FATA2, Oleoyl-acyl carrier protein thioesterase 2, chloroplastic, Arabidopsis thaliana

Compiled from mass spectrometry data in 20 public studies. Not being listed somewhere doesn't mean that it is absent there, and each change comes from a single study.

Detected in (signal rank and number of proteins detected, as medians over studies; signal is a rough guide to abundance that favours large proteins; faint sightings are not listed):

embryo  rank 1000 of 1900 (1 study)
seed  rank 2700 of 7800 (1 study)
shoot  rank 2100 of 4400 (3 studies, 840 to 4200)
root  rank 2200 of 4700 (2 studies, 2100 to 2300)
whole plant  rank 3000 of 6500 (3 studies, 3000 to 6800)
seedling  rank 3100 of 6200 (4 studies, 2800 to 4700)
leaf  rank 2600 of 4300 (1 study)
rosette  rank 2700 of 4000 (2 studies, 1700 to 3700)
cell suspension culture  rank 3300 of 4800 (1 study)

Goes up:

Cvi-0 vs Col-0, imbibed seeds, monosomal fraction, in seeds of Arabidopsis thaliana accession Cvi-0 vs seeds of Arabidopsis thaliana accession Col-0: 2.7x (n=3)
72 h white light vs 0 h (etiolated), in whole seedlings of Arabidopsis thaliana Col-0 grown 3 days in the dark: 2x (n=3)
96 h white light vs 0 h (etiolated), in whole seedlings of Arabidopsis thaliana Col-0 grown 3 days in the dark: 1.9x (n=3)
nitrogen starvation vs control with nitrogen, in atg8 nine-gene mutant, in Arabidopsis thaliana plants: 1.6x (n=4)

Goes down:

pNHP1 line vs wild type, in leaves of 28-day-old Arabidopsis thaliana plants: 1.9x (n=3)
pNHP2 line vs wild type, in leaves of 28-day-old Arabidopsis thaliana plants: 3.5x (n=3)
imbibed (48 h) vs freshly harvested seeds, polysomal fraction, in seeds of Arabidopsis thaliana accession Col-0: 6.4x (n=3)
lincomycin vs untreated, in gun1-102 mutant, in 6-day-old Arabidopsis thaliana gun1-102 mutant seedlings: quantified only in gun1 control (n=3)
carbon starvation vs control with carbon, in atg7 knockout, in Arabidopsis thaliana plants: 1.9x (n=4)
carbon starvation vs control with carbon, in atg8 nine-gene mutant, in Arabidopsis thaliana plants: 2.3x (n=4)